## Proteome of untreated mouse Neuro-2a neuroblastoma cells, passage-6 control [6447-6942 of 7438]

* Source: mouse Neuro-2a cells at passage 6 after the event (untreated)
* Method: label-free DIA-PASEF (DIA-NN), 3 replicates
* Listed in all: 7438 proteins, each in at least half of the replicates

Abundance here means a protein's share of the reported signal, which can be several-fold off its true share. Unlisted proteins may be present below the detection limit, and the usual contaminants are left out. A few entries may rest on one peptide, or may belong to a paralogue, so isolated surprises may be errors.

* Vamp5  9.8 ppm
* Zfp9  9.8 ppm
* Ssx2ip  9.8 ppm
* Cdkn2c  9.7 ppm
* Flywch2  9.7 ppm
* Six4  9.7 ppm
* Fuca2  9.7 ppm
* Prelid1  9.7 ppm
* Magi3  9.7 ppm
* Arl13b  9.7 ppm
* Efs  9.7 ppm, detected in 2 of 3
* Trafd1  9.7 ppm
* Hyal2  9.7 ppm
* Gmip  9.7 ppm
* Rrn3  9.7 ppm, detected in 2 of 3
* Wrap53  9.7 ppm
* Neil3  9.7 ppm
* Vps37c  9.7 ppm
* Slc16a6  9.7 ppm
* Znf652  9.6 ppm
* Gabbr1  9.6 ppm
* Heatr5b  9.6 ppm
* Myl9  9.6 ppm
* Lrrc58  9.6 ppm
* Acvr1b  9.6 ppm
* Mus81  9.6 ppm
* Skor1  9.6 ppm, detected in 2 of 3
* Tbc1d13  9.6 ppm
* Fnip1  9.6 ppm
* Map3k4  9.6 ppm
* D2hgdh  9.6 ppm
* Wls  9.6 ppm
* Borcs6  9.6 ppm
* Trmt13  9.6 ppm
* Usp54  9.5 ppm
* Ryr3  9.5 ppm, detected in 2 of 3
* Caps2  9.5 ppm
* Zbtb21  9.5 ppm
* Arap3  9.5 ppm
* Med29  9.5 ppm
* Pkn1  9.5 ppm
* Creg1  9.5 ppm
* Thap11  9.5 ppm
* Qsox1  9.4 ppm
* Flcn  9.4 ppm
* Slc26a11  9.4 ppm, detected in 2 of 3
* Sdccag8  9.4 ppm
* Pan2  9.4 ppm, detected in 2 of 3
* Mllt3  9.4 ppm
* Ldlrad3  9.4 ppm
* Gtpbp6  9.4 ppm
* Rev3l  9.4 ppm
* Shb  9.4 ppm
* Kcnh2/Kcnh7  9.4 ppm
* Epb41l3  9.4 ppm
* Trmt10a  9.3 ppm
* Cdk8  9.3 ppm
* Slc37a1/Slc37a2  9.3 ppm
* Znrf1  9.3 ppm, detected in 2 of 3
* Dph7  9.3 ppm
* Dhx34  9.3 ppm
* Zdhhc15  9.3 ppm
* Rgs7  9.3 ppm
* Apaf1  9.3 ppm, detected in 2 of 3
* Bcl2l11  9.3 ppm
* Pnpla6  9.3 ppm
* Vps50  9.3 ppm
* Dut  9.3 ppm
* Psrc1  9.3 ppm
* Slc25a13  9.3 ppm, detected in 2 of 3
* Galm  9.3 ppm
* Fbxo3  9.3 ppm
* Znf524  9.3 ppm
* Ptprg  9.3 ppm
* Ttc7b  9.2 ppm
* Man2c1  9.2 ppm
* Pi4kb  9.2 ppm
* Polr2f  9.2 ppm
* Adck2  9.2 ppm
* Tspan15  9.2 ppm
* Zfp358  9.2 ppm
* Vwa1  9.2 ppm
* Aurka  9.2 ppm
* Polr3k  9.2 ppm
* Zfp869  9.2 ppm
* Camkk2  9.2 ppm
* Parp12  9.2 ppm
* Atxn1l  9.2 ppm
* Cbx6  9.2 ppm
* Ap1g2  9.2 ppm
* Gzf1  9.2 ppm
* Tmem169  9.2 ppm
* Setd5  9.2 ppm
* Gabpb2  9.1 ppm
* Kif18a  9.1 ppm
* H2-K1  9.1 ppm
* Map4k3  9.1 ppm
* Fbxo7  9.1 ppm, detected in 2 of 3
* Fadd  9.1 ppm
* Slc4a2  9.1 ppm
* Kat2a/Kat2b  9.1 ppm
* Ubr3  9.1 ppm
* Slc45a4  9.1 ppm, detected in 2 of 3
* Selenos  9.1 ppm
* Fcsk  9.1 ppm
* Cep164  9.1 ppm
* Tubgcp4  9.1 ppm
* Dixdc1  9.1 ppm
* Nhsl3  9.1 ppm
* Trim2  9.1 ppm
* U2surp  9.1 ppm
* S100a4  9.1 ppm
* Smurf1/Smurf2  9.1 ppm
* Atp11b  9.1 ppm
* Rmi1  9.1 ppm
* Fancg  9.1 ppm
* Klc4  9.1 ppm
* Cdkl5  9 ppm
* Rmc1  9 ppm
* Tef  9 ppm
* Dmxl1  9 ppm, detected in 2 of 3
* Il10rb  9 ppm
* Ndufa11  9 ppm
* Fastk  9 ppm, detected in 2 of 3
* Pot1  9 ppm
* Pak1  9 ppm
* Sec31a  8.9 ppm
* Zrsr2  8.9 ppm
* Lpin2  8.9 ppm
* Znf271  8.9 ppm
* Prag1  8.9 ppm
* Cic  8.9 ppm
* Tlcd4  8.9 ppm, detected in 2 of 3
* Hcn2  8.9 ppm
* Usp24  8.9 ppm
* Pank3/Pank1/Pank2  8.9 ppm
* Pld1  8.9 ppm
* Trit1  8.9 ppm
* Znf146  8.9 ppm
* Stk38  8.9 ppm
* Ube2a  8.9 ppm, detected in 2 of 3
* Clk3  8.9 ppm
* Susd6  8.8 ppm
* Tnks  8.8 ppm
* Fmnl1  8.8 ppm
* Secisbp2l  8.8 ppm
* Pcdh15  8.8 ppm
* Rfxap  8.8 ppm
* Adcyap1r1  8.8 ppm
* Hace1  8.8 ppm, detected in 2 of 3
* Pdcd4  8.8 ppm
* Slc25a46  8.8 ppm
* Cep44  8.8 ppm
* Urm1  8.8 ppm
* Amz2  8.8 ppm
* Methig1  8.8 ppm
* Kat6b  8.8 ppm
* Rpain  8.8 ppm
* Glul  8.8 ppm
* Dcp2  8.7 ppm
* Rnf170  8.7 ppm
* Pms2  8.7 ppm
* Polg  8.7 ppm
* Plpp2  8.7 ppm
* Osbpl1a  8.7 ppm
* Marchf11  8.7 ppm
* Ndfip2  8.7 ppm
* Snx18  8.7 ppm
* Arhgef11  8.7 ppm
* Tnrc6c  8.7 ppm
* Larp1b  8.7 ppm
* Mthfsd  8.7 ppm
* Mios  8.7 ppm
* Rps6ka6  8.6 ppm
* Myl3  8.6 ppm
* Plod2  8.6 ppm
* Elovl5  8.6 ppm
* Pgpep1  8.6 ppm
* TCAIM  8.6 ppm
* Plekhf1  8.6 ppm
* Fgd2  8.6 ppm
* Armc8  8.6 ppm
* Ttll4  8.6 ppm
* Sorbs3  8.6 ppm
* Ccdc92b  8.6 ppm
* Myh11  8.6 ppm
* Mindy2  8.5 ppm
* Islr  8.5 ppm
* Serpine1  8.5 ppm
* Phykpl  8.5 ppm
* Hmgn1  8.5 ppm
* Arhgap19  8.5 ppm
* Alg12  8.5 ppm, detected in 2 of 3
* Polk  8.5 ppm, detected in 2 of 3
* Aggf1  8.5 ppm
* Tbc1d10a  8.4 ppm
* Cerk  8.4 ppm
* Snx10  8.4 ppm
* Ccp110  8.4 ppm
* Tns2/Tns3  8.4 ppm, detected in 2 of 3
* Dph1  8.4 ppm
* Mfsd8  8.4 ppm
* Ap4b1  8.4 ppm
* Plce1  8.4 ppm, detected in 2 of 3
* Jak1  8.4 ppm, detected in 2 of 3
* Lrrc24  8.4 ppm
* Usp38  8.4 ppm
* Rnf216  8.4 ppm
* Fpgs  8.4 ppm
* Dzip1l  8.4 ppm
* Slc38a9  8.4 ppm, detected in 2 of 3
* Gmeb2  8.4 ppm
* Zfp90  8.4 ppm
* Ap4e1  8.4 ppm
* Znf316  8.4 ppm, detected in 2 of 3
* Sh3tc2  8.4 ppm, detected in 2 of 3
* Taf1b  8.4 ppm
* Serpinh1  8.3 ppm
* Plcxd3  8.3 ppm
* Syngr2  8.3 ppm
* Arap1  8.3 ppm
* Rab11fip1  8.3 ppm
* Alk  8.3 ppm
* Snx30  8.3 ppm
* Depdc1b  8.3 ppm
* Slc35e1  8.3 ppm
* Wdr59  8.3 ppm
* Ikbkb  8.2 ppm
* Cox10  8.2 ppm
* Klhl9  8.2 ppm
* Ube2fb/Ube2f  8.2 ppm, detected in 2 of 3
* Papolg  8.2 ppm
* Ebag9  8.2 ppm
* Sinhcaf  8.2 ppm, detected in 2 of 3
* Cln6  8.2 ppm
* Son  8.2 ppm
* Phf20l1  8.2 ppm, detected in 2 of 3
* Heatr6  8.2 ppm
* Kiaa0753  8.1 ppm
* Vps13d  8.1 ppm
* Usp32  8.1 ppm
* Pde4b  8.1 ppm, detected in 2 of 3
* Parp3  8.1 ppm
* Qtrt2  8.1 ppm
* Gria3  8.1 ppm, detected in 2 of 3
* Znfx1  8.1 ppm
* Map3k7  8.1 ppm
* Zfp958  8.1 ppm
* Ogdh  8.1 ppm
* Kdm6b  8.1 ppm
* Lrrn4  8 ppm
* Sirt3  8 ppm
* Dhx57  8 ppm
* Cenpi  8 ppm
* Dcp1b  8 ppm
* Wee1  8 ppm
* Arl10  8 ppm
* Zcchc2  8 ppm
* Nabp1  8 ppm
* Rpia  8 ppm
* Tyk2  8 ppm, detected in 2 of 3
* Uckl1  8 ppm
* Slc12a5  8 ppm, detected in 2 of 3
* Yipf6  8 ppm
* Pgap4  8 ppm
* Marchf7  7.9 ppm
* Plcl2  7.9 ppm
* Rc3h1  7.9 ppm
* Cntrl  7.9 ppm
* Snrnp35  7.9 ppm
* Zfhx4  7.9 ppm
* Resf1  7.9 ppm
* Limk2  7.9 ppm
* Skic2  7.9 ppm
* Map3k6  7.9 ppm, detected in 2 of 3
* Pcnx4  7.9 ppm
* Traf3ip2  7.9 ppm
* Ccdc126  7.9 ppm
* Dhx40  7.9 ppm
* Ivns1abp  7.9 ppm
* Chuk  7.9 ppm
* Popdc1  7.8 ppm
* Dhps  7.8 ppm
* Crcp  7.8 ppm
* Zcchc4  7.8 ppm
* Pnma5  7.8 ppm
* Pard6b/Pard6g  7.8 ppm
* Churc1  7.8 ppm, detected in 2 of 3
* Calhm2  7.8 ppm, detected in 2 of 3
* Asah2  7.8 ppm, detected in 2 of 3
* Tgs1  7.8 ppm
* Xkr5  7.8 ppm
* Gemin5  7.8 ppm
* Relb  7.8 ppm
* Tmem74  7.8 ppm
* Pnpla2  7.7 ppm
* Bmpr1a  7.7 ppm
* Lrif1  7.7 ppm, detected in 2 of 3
* Tmem94  7.7 ppm, detected in 2 of 3
* Senp2  7.7 ppm
* Gm45062  7.7 ppm
* Azi2  7.7 ppm
* Ggt5  7.7 ppm, detected in 2 of 3
* Wdr35  7.7 ppm
* Cnot6  7.7 ppm
* Kctd15  7.6 ppm
* Sidt2  7.6 ppm
* Rdh12  7.6 ppm, detected in 2 of 3
* Ano1  7.6 ppm, detected in 2 of 3
* Foxo3  7.6 ppm
* Marchf8  7.6 ppm, detected in 2 of 3
* Ccny  7.6 ppm
* Bicral  7.6 ppm
* Zfp729a  7.6 ppm, detected in 2 of 3
* St8sia3  7.6 ppm
* Itgb1bp1  7.6 ppm
* Dmrta2  7.6 ppm
* Agap1  7.6 ppm
* Cep70  7.6 ppm
* Arrdc1  7.6 ppm
* Hlx  7.5 ppm
* Fahd1  7.5 ppm
* Ogfod1  7.5 ppm
* Elk3  7.5 ppm
* Usp31  7.5 ppm
* Unc119  7.5 ppm
* Grk5  7.5 ppm, detected in 2 of 3
* Cenpl  7.5 ppm, detected in 2 of 3
* Kxd1  7.5 ppm
* Nmnat2  7.5 ppm
* Extl3  7.5 ppm
* Mapkapk2  7.5 ppm
* Ptprs  7.4 ppm
* Ptprr  7.4 ppm
* Tenm4  7.4 ppm, detected in 2 of 3
* Stard3  7.4 ppm
* Afap1  7.4 ppm
* Mapk8  7.4 ppm
* Dlg5  7.4 ppm
* Clock  7.4 ppm
* Cyth1  7.4 ppm
* Cd82  7.4 ppm
* Atp10d  7.4 ppm, detected in 2 of 3
* Nfya  7.4 ppm
* Parp2  7.4 ppm
* Lix1l  7.4 ppm
* Retsat  7.4 ppm
* Pcdha9  7.4 ppm
* Tarbp1  7.4 ppm
* Smpd1  7.3 ppm
* Cdkn1a  7.3 ppm
* Lvrn  7.3 ppm, detected in 2 of 3
* Ccdc97  7.3 ppm
* Megf10  7.3 ppm
* Smg1  7.3 ppm
* Elfn2  7.3 ppm
* Prkci  7.3 ppm
* Eif4e3  7.3 ppm, detected in 2 of 3
* Hmcn1  7.3 ppm, detected in 2 of 3
* Pars2  7.3 ppm
* Znf329/Zfp2/Zfp120/…  7.3 ppm
* Cln3  7.3 ppm
* Sf1  7.3 ppm
* Pcdha7/Pcdha4  7.3 ppm
* Kctd2  7.2 ppm
* Ift122  7.2 ppm
* Chchd2  7.2 ppm
* Gmnn  7.2 ppm, detected in 2 of 3
* Mynn  7.2 ppm
* Fam171a1  7.2 ppm
* Mapt  7.2 ppm, detected in 2 of 3
* Klhdc2  7.2 ppm
* Jup  7.2 ppm
* Fbxo22  7.2 ppm
* Ggnbp2  7.2 ppm
* Thap12  7.2 ppm
* Trappc2  7.2 ppm
* Samd4a  7.2 ppm
* Naa12  7.2 ppm
* Foxn3  7.2 ppm
* Tbc1d12  7.2 ppm
* Il17rd  7.2 ppm
* Pter  7.2 ppm
* Xpnpep1  7.2 ppm, detected in 2 of 3
* Ccdc85c  7.2 ppm
* Pcsk6  7.2 ppm
* Zfhx3  7.2 ppm
* Dab2ip  7.2 ppm
* Zfp11  7.2 ppm
* Tpst2  7.2 ppm
* Jakmip2  7.2 ppm
* Helb  7.1 ppm
* Rpl21  7.1 ppm, detected in 2 of 3
* Fgf1  7.1 ppm
* Ssc5d  7.1 ppm
* Dmxl2  7.1 ppm
* Lrp10  7.1 ppm
* Smcr8  7.1 ppm
* Ticrr  7.1 ppm
* Map3k12  7.1 ppm
* Tssk4  7.1 ppm, detected in 2 of 3
* Atpaf2  7.1 ppm
* Zfp748  7.1 ppm
* Dis3l  7.1 ppm
* Iffo1  7.1 ppm
* Relt  7 ppm
* Ctdsp2  7 ppm, detected in 2 of 3
* Trim21  7 ppm
* Rasa2  7 ppm
* Prkdc  7 ppm
* Foxj2  7 ppm
* Mrtfa  7 ppm
* F8a1  7 ppm
* Faap20  7 ppm
* Rbm41  7 ppm
* Npr3  7 ppm
* Rnd2  7 ppm
* Scrn3  7 ppm
* Dus2  7 ppm
* Ankrd49  7 ppm
* Arl5a/Arl5c/Arl5b  6.9 ppm
* Fhip1b  6.9 ppm
* Ptpre  6.9 ppm
* Foxn2  6.9 ppm, detected in 2 of 3
* Helz2  6.9 ppm
* Rlim  6.9 ppm, detected in 2 of 3
* Mapk8ip1  6.9 ppm
* Fbxl8  6.9 ppm
* Rps6kb2  6.9 ppm, detected in 2 of 3
* Dpp6  6.9 ppm
* Mbd6  6.9 ppm, detected in 2 of 3
* Ppcs  6.8 ppm, detected in 2 of 3
* Irag2  6.8 ppm
* Smim29  6.8 ppm, detected in 2 of 3
* Tysnd1  6.8 ppm
* Rab3ip  6.8 ppm, detected in 2 of 3
* Mxi1  6.8 ppm, detected in 2 of 3
* Tiam2  6.8 ppm
* Myof  6.8 ppm, detected in 2 of 3
* Trim26  6.8 ppm
* Slc25a37  6.8 ppm
* Cdc45  6.8 ppm
* Tet2  6.7 ppm
* Upp1  6.7 ppm, detected in 2 of 3
* Ralgapa2  6.7 ppm, detected in 2 of 3
* Sesn2  6.7 ppm, detected in 2 of 3
* Foxm1  6.7 ppm
* Fbxl4  6.7 ppm
* Rassf2  6.7 ppm
* Lysmd3  6.7 ppm
* Rgs3  6.7 ppm
* Ache  6.7 ppm
* Lyrm7  6.7 ppm
* Lrrc1  6.7 ppm
* Arid3b  6.7 ppm
* Wdr41  6.7 ppm
* Pacsin3  6.7 ppm
* Fzd3  6.6 ppm
* Mfsd14b  6.6 ppm
* Chd1l  6.6 ppm
* Etv3  6.6 ppm
* Prkce  6.6 ppm, detected in 2 of 3
* Msh3  6.6 ppm
* Atg7  6.6 ppm
* Osbpl2  6.6 ppm
* Znf451  6.5 ppm, detected in 2 of 3
* Gls2  6.5 ppm, detected in 2 of 3
* Ipo13  6.5 ppm
* Sclt1  6.5 ppm
* Cby1  6.5 ppm
* Znf182  6.5 ppm, detected in 2 of 3
* Zcchc18/Zcchc12  6.5 ppm
* Apbb1  6.5 ppm
* Mid1ip1  6.5 ppm
* Clec2f  6.5 ppm
* Slx4ip  6.5 ppm
* Mpp7  6.5 ppm
* Gne  6.5 ppm
* Lrrc8d  6.5 ppm
* Bnip2  6.5 ppm
* B4galnt4  6.5 ppm
* Simc1  6.4 ppm
* Trub1  6.4 ppm
* Osbpl11  6.4 ppm
* Zfp941  6.4 ppm
* Aebp2  6.4 ppm
* Rusc1  6.4 ppm
* Hoga1  6.4 ppm
* Exoc6  6.4 ppm
* Rfk  6.4 ppm
* Atg2b  6.4 ppm
* Hif1an  6.4 ppm, detected in 2 of 3
* Irs1  6.4 ppm
* Dysf  6.4 ppm
* Ppp1r16b  6.4 ppm
* Csnk1g3  6.4 ppm